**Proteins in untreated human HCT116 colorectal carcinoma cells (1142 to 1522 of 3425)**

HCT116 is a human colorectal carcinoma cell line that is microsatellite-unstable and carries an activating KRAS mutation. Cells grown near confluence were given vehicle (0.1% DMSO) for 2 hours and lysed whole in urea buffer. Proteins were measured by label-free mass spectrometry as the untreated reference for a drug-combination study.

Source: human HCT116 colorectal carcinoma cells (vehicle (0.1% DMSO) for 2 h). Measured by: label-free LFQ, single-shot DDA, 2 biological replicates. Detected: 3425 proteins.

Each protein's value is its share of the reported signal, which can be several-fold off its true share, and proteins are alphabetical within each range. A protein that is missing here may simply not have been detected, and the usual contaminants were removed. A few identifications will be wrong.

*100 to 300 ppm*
AGPS; ALDOC; AP2A1; CFL2; DDOST; DRG1; ENAH; ERO1A; GAR1; GPS1; HEXB; JPT2; LSM3; LSM6; MBNL1.
MISP; NUDCD1; PDE12; PDS5A; PHF6; PMPCA; PPP1CC; RBM22; RFC5; RTRAF; SART1; SCRN1; SDF2L1; TXNDC17.

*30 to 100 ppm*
AAMP; AARSD1; ABCF1; ABCF3; ABHD14B; ACACA; ACAT2; ACOT13; ACSL3; ACTL6A; ADRM1; AHCYL1; AIP; AK1.
AKAP8; AKR1A1; AKR7A2; AP1B1; AP1M2; AP3B1; APOE; ARHGAP18; ARHGEF1; ARPC4; ATOX1; ATP1B1; ATP2B1; ATP5MG.
ATP6V1B2; ATXN10; BAIAP2; BCAT2; BMS1; CARS1; CBFB; CBX1; CCDC47; CCDC6; CCDC86; CD59; CD81; CDK11B/CDK11A.
CEBPZ; CELF1; CIAO1; CKS1B; CLINT1; CLPX; CLTB; CMBL; CMPK1; CNOT1; COA6; COA7; COPS5; COPS6.
COPZ1; COX17; COX6A1; COX7A2; CPNE1; CPSF1; CPSF3; CSNK2A2; CSTB; CTBP1; CTSZ; CUL4B; CYB5R3; CYCS.
DBNL; DCAF13; DCPS; DCXR; DDX10; DDX23; DDX27; DDX49; DDX56; DENR; DHFR; DLAT; DNAJA2; DNAJC2.
DNAJC8; DNPH1; DYNLL1; DYNLRB1/DYNLRB2; ECHDC1; EDF1; EEF1E1; EFHD2; EHD1; EIF4A2; ELP1; EMD; EPPK1; EXOSC7.
FAM136A; FAM50A; FAM98B; FDXR; FHL2; FKBP2; FLII; GAPVD1; GBE1; GCLC; GCSH; GDI1; GET3; GFM1.
GFUS; GIGYF2; GLRX; GMFB; GNAI2; GNAI3; GNAS; GNL2; GORASP2; GRWD1; GSTK1; GTF2F1; GTSF1; H2AC6/H2AC25/H2AC4/….
HADH; HBS1L; HDDC2; HDGFL2; HEXIM1; HK1; HK2; HMBS; HMGA2; HMGN1; HMGN5; HP1BP3; HSPBP1; HTATSF1.
IDH3B; IMPDH1; IRF2BP2; ISOC1; JMJD6; KIFC1; KPNA1; LANCL1; LARP1; LIG1; LIN7C/LIN7A; LMAN1; LRPAP1; LSG1.
LSM2; LUC7L3; LYPLA1; MAK16; MAP2K2; MARCKS; MCTS1; MOV10; MPHOSPH10; MRPL1; MRPL11; MRPL3; MRPL37; MRPL45.
MRPS22; MRPS7; MRPS9; MSH2; MSH6; MT-CO2; MVP; MYCBP; MYO6; MYOF; NAE1; NCAPD2; NCKAP1; NDRG1.
NDUFA10; NDUFA4; NDUFA5; NDUFB10; NDUFS3; NDUFS6; NDUFV1; NDUFV2; NFKB2; NHP2; NIFK; NIPSNAP1; NIPSNAP2; NIT2.
NLE1; NLN; NLRP2; NMT1; NOL6; NOMO2/NOMO3; NOSIP; NPM3; NSA2; NT5DC1; NTMT1; NUBP2; NUP133; NUP37.
NUP50; NUP62; NUP85; OGA; OGDH; OGFR; OPA1; OSBP; PACSIN2; PBDC1; PCNP; PDP1; PDXK; PELP1.
PEPD; PFDN1; PFDN4; PFDN6; PGM3; PGP; PHPT1; PIN1; PLPBP; PLRG1; PLS1; POLDIP2; POLR1D; POLR2A.
POR; PPIH; PPME1; PPP1R7; PPP1R8; PPP3CA; PPP6R3; PRPF40A; PRPS1; PRPSAP1; PRRC2C; PSMD10; PSMD9; PSMG2.
PTCD3; PTGR1; PTK7; PTPN11; PTRH2; PUM3; PUS7; PWP1; PYCR2; PYM1; QDPR; RANBP3; RAP1GDS1; RBM17.
RBM28; RCN2; RFC4; RIF1; RIOX2; RNF40; RO60; RPA3; RPF2; RRS1; S100A14; SARS2; SBDS; SEC22B.
SEC23A; SF3B4; SF3B5; SF3B6; SH3BGRL; SH3BGRL3; SH3GL1; SLC12A2; SLC7A5; SMAP; SMC4; SNRPE; SNW1; SNX1.
SORBS3; SPAG9; SQOR; SRPK1; SRRM1; STK26; STK39; SUCLG1; SUMF2; SYNGR2; TBCB; TBRG4; TCERG1; TFAM.
THUMPD1; TIAL1; TICAM2/TMED7; TIPRL; TK1; TM9SF2; TNIK; TNKS1BP1; TNPO3; TRIP13; TRIP6; TRMT10C; TSFM; TSNAX.
TSR1; TTC1; TUBA4A; UBAP2; UBE2C; UBE2S; UBE2V1; UBLCP1; UCHL5; UCK2; UGGT1; UQCRFS1/UQCRFS1P1; USP11; USP15.
UTP18; VASP; VBP1; VPS29; WDHD1; WDR18; WDR3; WDR36; WDR5; WDR74; WDR75; WDR77; ZC3H14; ZC3H15.
ZC3HAV1; ZFAND1.